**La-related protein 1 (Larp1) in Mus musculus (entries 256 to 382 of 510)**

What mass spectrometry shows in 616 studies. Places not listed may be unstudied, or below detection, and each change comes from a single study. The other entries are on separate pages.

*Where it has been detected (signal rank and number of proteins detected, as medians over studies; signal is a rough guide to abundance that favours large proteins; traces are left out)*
- right atrium	#2800 of 5500 (2 studies, 2600 to 3000)
- glomerulus	#3000 of 6200 (4 studies, 2000 to 3900)
- GT1-7 cells	#2500 of 4200 (1 study)
- kidney	#3000 of 5900 (15 studies, middle half 2500 to 3500)
- adipose tissue	#3100 of 6500 (1 study)
- Y1 cells	#2300 of 3400 (1 study)
- kidney tubules	#3100 of 6100 (2 studies, 2600 to 3700)
- reprogrammed hepatocytes	#2500 of 3800 (1 study)
- blood myeloid cells	#3100 of 6000 (1 study)
- cortico-hippocampal neurons	#2700 of 4000 (1 study)
- thoracic aorta	#3800 of 7900 (1 study)
- cortex	#2800 of 4200 (1 study)
- brain endothelial cells	#3500 of 6400 (2 studies, 3200 to 3800)
- epididymal white adipose tissue	#3300 of 5500 (4 studies, 2100 to 4800)
- splenic red pulp macrophages	#3900 of 6400 (1 study)

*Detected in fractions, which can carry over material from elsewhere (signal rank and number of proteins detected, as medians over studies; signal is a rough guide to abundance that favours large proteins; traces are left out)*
- testis, 80S ribosomes	#100 of 1400 (1 study)
- neocortex, polysomes	#140 of 2000 (1 study)
- neocortex, 80S ribosomes	#150 of 2200 (1 study)
- macrophages, ribosomes	#130 of 1400 (1 study)
- iKras PDAC cells, RNA-bound proteins (OOPS interface)	#210 of 2200 (1 study)
- pancreas, soluble fraction	#400 of 4000 (1 study)
- T-cell blasts, exosomes	#420 of 3100 (1 study)
- embryonic stem cells, cytosol	#450 of 3300 (1 study)
- embryonic stem cells, mitotic chromosomes	#490 of 3100 (1 study)
- bone marrow, cytoplasm	#800 of 7300 (1 study)
- heart left ventricle, soluble fraction	#630 of 3800 (1 study)
- bone marrow-derived dendritic cells, phagosomes	#490 of 2300 (1 study)
- embryonic stem cells, nucleus	#790 of 5400 (2 studies, 600 to 970)
- spinal cord, insoluble fraction	#660 of 3800 (1 study)
- pluripotent stem cells, chromatin	#820 of 5600 (1 study)
- liver, post-nuclear supernatant	#710 of 3800 (1 study)
- hepatic stellate cells, cytosol	#650 of 3100 (1 study)
- MC38 cells, culture medium	#500 of 1800 (1 study)
- embryonic fibroblasts, chromatin gradient fraction 4	#540 of 1900 (1 study)
- C2C12 cells, cytoplasm	#1100 of 6900 (1 study)
- pachytene/diplotene/diakinesis spermatocytes, chromatin	#600 of 2000 (1 study)
- liver, cytoplasm	#1200 of 6600 (1 study)
- embryonic stem cells, nuclear extract	#760 of 2700 (1 study)
- embryonic fibroblasts, membranes	#900 of 3700 (1 study)
- stem cells, chromatin	#1000 of 4600 (1 study)
- MH-S cells, extracellular vesicles	#1000 of 4300 (1 study)
- primary hepatocytes, culture medium	#860 of 2900 (1 study)
- T-cell blasts, T-cell immunological synaptosomes	#930 of 3300 (1 study)
- cerebral cortex, synaptoneurosomes	#1500 of 8600 (1 study)
- C2C12 cells, nucleus	#1400 of 5800 (1 study)
- mesothelial cells, cytosol	#1200 of 4200 (1 study)
- bone marrow, membranes	#1800 of 8500 (1 study)
- liver, nuclear extract	#1700 of 6500 (1 study)

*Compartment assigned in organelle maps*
- 40s ribosomal subunit	E14TG2a cells
- 40S ribosome	E14TG2a cells

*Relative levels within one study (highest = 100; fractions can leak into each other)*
- liver 100, brain 60, kidney 54
- thymus 100, spleen 29, kidney 13
- blastocyst 100, morula 58, MII oocytes 56, late 1-cell embryo 44, down to late 2-cell embryo 15
- BV-2 cells 100, cultured microglia 60, microglia 18
- liver 100, small intestine 96, spleen 88, brain 88, down to heart 43
- dorsal root ganglion 100, paw skin 79, sciatic nerve 64, dorsal spinal cord 48
- fractions of neural stem cells: cytosol 100, whole 59, nucleus 25
- fractions of 4T1 cells: 2800 g pellet 100, large extracellular vesicles 64, blebbisomes 63, small extracellular vesicles 36, down to motile vesicles 10

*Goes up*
- mouse oocytes and preimplantation embryos; 8-cell embryo vs 4-cell embryo: 1.6-fold (n=3)
- primary B cells from mouse lymph nodes, activated in culture; LPS + IL-4 stimulation vs naive: 5.6-fold (n=3)
- primary B cells from mouse lymph nodes; activated vs naive: 4.8-fold (n=3)
- CD19+ B cells sorted from lymph nodes of adult C57BL/6 mice; LPS and IL-4 (24 h) vs naive: 3.6-fold (n=3)
- B cells purified from lymph nodes of adult C57BL/6 mice; anti-CD40 (40 h) vs naive: 2.3-fold (n=3)
- B cells purified from lymph nodes of adult C57BL/6 mice; anti-CD40 + IL-4 (40 h) vs naive: 4.4-fold (n=3)
- B cells purified from lymph nodes of adult C57BL/6 mice; anti-IgM (40 h) vs naive: 3.6-fold (n=3)
- B cells purified from lymph nodes of adult C57BL/6 mice; anti-IgM + anti-CD40 (40 h) vs naive: 4.8-fold (n=3); this study has 2 more such comparisons
- blastocysts from C57BL/6J female x PWK/PhJ male mice, cultured in vitro from 8-cell embryos vs full-grown oocytes of C57BL/6J female mice; blastocyst vs full-grown oocyte: quantified only in Blastocyst (n=2)
- bone marrow-derived macrophages differentiated in vitro with M-CSF from C57BL/6J mice; LPS (10 ng/ml, 24 h) vs untreated: 1.6-fold (n=4)
- flow-sorted bone marrow neutrophils of adult mice; Candida albicans infection (5 days) vs PBS injection: 1.6-fold (n=3)
- sorted CD45-intermediate B220-intermediate IgM-negative pro- and pre-B cell precursors from bone marrow of mice; leukemia with heterozygous mutant IL7R vs control pro/pre-B cells: 1.7-fold (n=3)
- sorted CD45-intermediate B220-intermediate IgM-negative pro- and pre-B cell precursors from bone marrow of mice; leukemia with homozygous mutant IL7R vs control pro/pre-B cells: 2.1-fold (n=3)
- CD8+ T cells from wild-type mice; CD3/CD28 stimulation for 48 h vs not stimulated, Foxk1 knockout: 2.5-fold (n=4)
- EpCAM+ colonic epithelial cells sorted from distal colon of C57BL/6 mice; wild-type C. rodentium-attached cells (6 dpi) vs uninfected: 1.6-fold (n=3)
- EpCAM+ colonic epithelial cells sorted from distal colon of C57BL/6 mice; CRM12 C. rodentium-attached cells (6 dpi) vs uninfected: 1.4-fold (n=3)
- mouse embryonic stem cells (E14TG2a) differentiated towards epiblast-like cells; 48 h of epiblast-like cell induction vs untreated: 1.8-fold (n=4)
- mouse embryonic stem cells (E14TG2a) differentiated towards epiblast-like cells; 72 h of epiblast-like cell induction vs untreated: 1.7-fold (n=4)
- mouse E14Tg2a embryonic stem cells; serum/LIF steady state vs 2iL ground state: 1.6-fold (n=3)
- mouse E14Tg2a embryonic stem cells; epiblast-like stem cells (72 h) vs 2iL ground state: 1.7-fold (n=3)
- heart tissue of adult mice; transverse aortic constriction (7 days) vs sham surgery (7 days): 1.6-fold (n=4)
- immortalized bone-marrow-derived macrophages from mice; extracellular Kdo2-lipid A (1 ng/mL, 24 h) vs untreated: 1.6-fold (n=3)
- immortalized bone-marrow-derived macrophages from mice; Pam3CSK4 priming then transfected Kdo2-lipid A vs untreated: 1.5-fold (n=3)
- intestinal epithelial cells isolated from the colon of mice; wild-type Citrobacter rodentium infection vs uninfected: 1.6-fold (n=2)
- mitochondria isolated from liver of adult C3H/HeJ mice; DEN-induced tumor vs saline-treated liver: 9-fold (n=8)
- mitochondria isolated from liver of adult C3H/HeJ mice; DEN-induced tumor vs nontumor tissue of DEN-treated mice: 5.7-fold (n=9)
- mouse macrophages in culture; Neisseria OMVs (50 µg/mL, 24 h) vs PBS: 1.6-fold (n=3)
- naive CD4+ T cells purified from spleens of mice; 24 h activation with anti-CD3/CD28 vs resting, young mice: 3.2-fold (n=3)
- mouse NIH-3T3 fibroblasts; valinomycin vs vehicle: 1.6-fold (n=3)
- primary myoblasts isolated from mouse gastrocnemius muscle and expanded in culture; ERK inhibitor (24 h) vs DMSO: 1.5-fold (n=3)
- sorted blood reticulocytes of mice; Ube2h conditional knockout (Vav1-Cre) vs wild type: 1.5-fold (n=3)
- sorted blood reticulocytes of mice; Maea conditional knockout (Vav1-Cre) vs wild type: 1.4-fold (n=2)
- sorted male germ cells from mouse testis; early pachytene vs zygotene spermatocytes: 1.5-fold (n=3)
- sorted male germ cells from mouse testis; early diplotene vs late pachytene spermatocytes: 1.5-fold (n=3)
- flow-sorted splenic CD4+ T cells from Plasmodium chabaudi-infected mice at day 6 of infection; activated (CD11a-positive) vs control (CD11a-negative) CD4+ T cells, in wild-type mice: quantified only in WT activated (n=3)
- in vitro-expanded IL-17-producing γδ T cells from mouse lymph nodes; IL-1β and IL-23 (psoriatic) vs IL-7 alone (homeostatic): 1.5-fold (n=12)

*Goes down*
- secreted proteins in concentrated culture supernatant of mouse 9091 pancreatic cancer cells; trametinib plus nintedanib (3 days) vs untreated: 2.2-fold (n=3)
- secreted proteins in concentrated culture supernatant of mouse 9091 pancreatic cancer cells; trametinib plus nintedanib (7 days) vs untreated: 2.7-fold (n=3)
- splenic B cells from Cd23-cre mice activated for 24 h on CD40L-expressing feeder cells with IL-4; Eif4a1 knockout vs wild type: 1.5-fold (n=3)
- brain of C57BL/6J mice; 4 weeks vs 1 week of age: 1.6-fold (n=9)
- mouse embryonic fibroblasts and early iPSC colonies during reprogramming with Yamanaka factors; CYLD-deficient vs wild-type, day 4 of reprogramming: 1.5-fold (n=3)
- chromatin purified by SPACE from 46C mouse embryonic stem cells; 2i + LIF medium vs serum + LIF medium: 1.8-fold (n=2)
- neutrophils differentiated from mouse Hoxb8 cells for 4 days vs mouse Hoxb8 cell-derived progenitors, before differentiation; day 4 neutrophils vs day 0 progenitors, control cells: 5.1-fold (n=3)
- mini-gut organoids grown from mouse Lgr5+ intestinal stem cells in Matrigel; differentiated enterocyte-like state (Wnt inhibition with IWP-2) vs crypt-like state (Wnt stimulation with CHIR99021): 1.6-fold (n=3)
- mini-gut organoids grown in Matrigel from mouse Lgr5+ intestinal stem cells; differentiated (Wnt inhibition, IWP-2) vs crypt-like (Wnt stimulation, CHIR99021): 1.6-fold (n=3)
- matrix vesicles isolated from extracellular matrix of MC3T3-E1 mouse osteoblast cultures; day 21 vs day 7 of osteogenic differentiation: 2-fold (n=3)
- mouse embryonic fibroblast (MEF) cells; osmotic stress (sucrose 450 mosm/L, 24 h) vs control medium, both mock transfected: 1.8-fold (n=5)
- mouse embryonic fibroblast (MEF) cells; osmotic stress (sucrose 450 mosm/L, 24 h) vs control medium, both Bpgm knockdown: 1.9-fold (n=5)
- oocytes isolated from mouse ovaries; postnatal day 15 vs day 10: 2.7-fold (n=6)

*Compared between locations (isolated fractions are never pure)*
- extracellular vesicles from mouse 4T1 breast cancer cells; MoVes vs large EVs: 5.5-fold lower (n=3)
- Mus musculus; isolated brain endothelial cells vs full brain tissue: 2.3-fold lower (n=4)
- Mus musculus; dentate gyrus granule cells vs CA pyramidal cells: 1.9-fold lower (n=2)
- Mus musculus; distal vs proximal colon epithelium: 1.8-fold lower (n=4)
- Mus musculus; dorsal spinal cord vs dorsal root ganglia: 2-fold lower (n=6)
- Mus musculus nuclear extract; kidney vs liver, ZT4: 2-fold lower (n=3)
- Mus musculus nuclear extract; kidney vs liver, ZT7: 2.1-fold lower (n=3)
- Mus musculus nuclear extract; kidney vs liver, ZT10: 2.9-fold lower (n=3)
- heart tissue of mice; left atrium vs left ventricle: 1.5-fold lower (n=3)
- Mus musculus; liver vs brain: 1.7-fold higher (n=2)
- Mus musculus; liver vs brain: 1.6-fold higher (n=2)
- Mus musculus nuclear extract; lung vs liver, ZT7: 4.4-fold lower (n=3)
- Mus musculus nuclear extract; lung vs liver, ZT10: 2.7-fold lower (n=3)
- mouse neural stem cells; nucleus vs whole cell input: 2.3-fold lower (n=4)
- mouse neural stem cells; nucleus vs cytosol: 3.8-fold lower (n=4)
- Mus musculus T-cell blasts; exosomes vs parental cell lysate: 3.3-fold higher (n=3)
- Mus musculus; thymus vs spleen: 2.9-fold higher (n=3)

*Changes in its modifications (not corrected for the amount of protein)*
- S1023 phosphorylation (Q6ZQ58): hippocampus of adult male C57BL/6N mice; pilocarpine-induced status epilepticus vs mock treatment, both 4 h after, diazepam given to both: 1.3-fold higher (n=4)
- S1032 phosphorylation (Q6ZQ58): 3T3-L1 adipocytes differentiated in culture from fibroblasts; insulin stimulation vs no insulin, both untreated: 3.2-fold higher (n=4)
- S1032 phosphorylation (Q6ZQ58): mouse Ba/F3 pro-B cells expressing JAK2; EPO vs untreated, wild-type JAK2: 2.9-fold higher (n=4)